# VIT_06s0004g04930 (Oxysterol-binding protein-related protein 3C), Vitis vinifera

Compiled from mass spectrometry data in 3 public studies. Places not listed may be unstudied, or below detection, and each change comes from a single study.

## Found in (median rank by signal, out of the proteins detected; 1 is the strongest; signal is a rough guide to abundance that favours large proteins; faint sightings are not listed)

• leaf petiole (Vitis vinifera with Grapevine red blotch virus); #720 of 4000 (1 study)
• leaf petiole; #870 of 3900 (1 study)
• berry skin (Vitis vinifera with Vitis labrusca); #470 of 820 (1 study)
• berry skin; #600 of 1000 (1 study)
• berry skin (Vitis vinifera with Vitis berlandieri with Vitis riparia); #640 of 1000 (1 study)
• young leaf (Vitis vinifera with Grapevine red blotch virus); #1000 of 2400 (1 study)
• young leaf; #1100 of 2400 (1 study)
• leaf (Vitis vinifera with Grapevine red blotch virus); #1500 of 3000 (1 study)
• leaf; #1600 of 2900 (1 study)

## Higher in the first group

• veraison vs pre-veraison [berry mesocarp of Niagara Rosada grapevine]: 2.2x (n=3)
• post-veraison vs pre-veraison [berry mesocarp of Niagara Rosada grapevine]: 2.4x (n=3)